## Mus musculus Kctd13 (BTB/POZ domain-containing adapter for CUL3-mediated RhoA degradation protein 1) [Q8BGV7]

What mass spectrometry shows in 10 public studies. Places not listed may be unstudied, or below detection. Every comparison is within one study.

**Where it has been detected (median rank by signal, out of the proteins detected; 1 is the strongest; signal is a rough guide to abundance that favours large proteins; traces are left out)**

  glomerulus — no. 2500 of 4000 (1 study)
  cortical neurons — no. 4200 of 8600 (1 study)
  hippocampus — no. 5000 of 8400 (1 study)
  primary neurons — no. 5400 of 9200 (1 study)
  brain — no. 5200 of 8400 (4 studies, 3300 to 6800)
  cerebral cortex — no. 5300 of 7900 (2 studies, 4900 to 5700)

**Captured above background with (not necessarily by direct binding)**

  biotinylated proteins captured from hippocampal CA1 pyramidal neurons of mice; Homer1 intrabody-TurboID vs control TurboID: 5.1× (n=4)